## TG 22:4_34:2

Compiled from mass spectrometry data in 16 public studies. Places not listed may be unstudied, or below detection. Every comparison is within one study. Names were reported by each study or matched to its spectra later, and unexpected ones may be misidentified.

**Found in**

blood plasma (Homo sapiens) — 4 studies
liver (Mus musculus) — 2 studies
blood serum (Homo sapiens) — 1 study
umbilical cord blood plasma (Homo sapiens) — 1 study
MCF-7 cells (Homo sapiens) — 1 study
feces (Homo sapiens) — 1 study
A549 cells (Homo sapiens) — 1 study
liver tumor (Mus musculus) — 1 study
blood plasma (Mus musculus) — 1 study
white adipose tissue (Myotis lucifugus) — 1 study
liver (Rattus norvegicus) — 1 study

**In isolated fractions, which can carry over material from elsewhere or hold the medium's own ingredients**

SH-SY5Y cells, endolysosomes (Homo sapiens) — 1 study

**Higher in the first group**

human A549 lung cancer cells with doxycycline-inducible NRF2 shRNA and rescue construct; doxycycline vs no doxycycline, luciferase construct: 1.9× (n=4)
plasma of mice bearing WM3000 human melanoma xenografts; long-chain triglyceride ketogenic diet vs control diet: 2.5× (n=12)
plasma of mice bearing WM3000 human melanoma xenografts; LCT-MCT ketogenic diet vs control diet: 2.9× (n=12)
bone marrow-derived macrophages from male C57BL/6J mice; TLR2 ligand (48 h) vs no ligand, both preloaded with acetylated LDL: 1.6× (n=4)
bone marrow-derived macrophages from male C57BL/6J mice; TLR3 ligand (48 h) vs no ligand, both preloaded with acetylated LDL: 4.8× (n=4)
bone marrow-derived macrophages from male C57BL/6J mice; TLR4 ligand (48 h) vs no ligand, both preloaded with acetylated LDL: 4.9× (n=4)
bone marrow-derived macrophages from male C57BL/6J mice; TLR7 ligand (48 h) vs no ligand, both preloaded with acetylated LDL: 4.8× (n=4)
bone marrow-derived macrophages differentiated in culture from C57BL/6J mice; TLR3 ligand (48 h) vs untreated: 20× (n=4)
bone marrow-derived macrophages differentiated in culture from C57BL/6J mice; TLR4 ligand (48 h) vs untreated: 4.1× (n=4)
liver of adult male C57BL/6N mice; high fat diet vs control diet, both PBS injected: 9.7× (n=4)
human MCF-7 breast cancer cells; giredestrant (7 days) vs DMSO: 1.7× (n=4)
human MCF-7 breast cancer cells; giredestrant plus palbociclib (7 days) vs DMSO: 3.3× (n=4)
human T-47D breast cancer cells; giredestrant (1 nM, 7 days) vs DMSO: 1.7× (n=4)
human T-47D breast cancer cells; palbociclib (200 nM, 7 days) vs DMSO: 1.7× (n=4)
human T-47D breast cancer cells; giredestrant plus palbociclib (7 days) vs DMSO: 1.8× (n=4)

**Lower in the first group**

plasma of mice bearing WM47 human melanoma xenografts; LCT-MCT ketogenic diet vs control diet: 1.8× (n=7)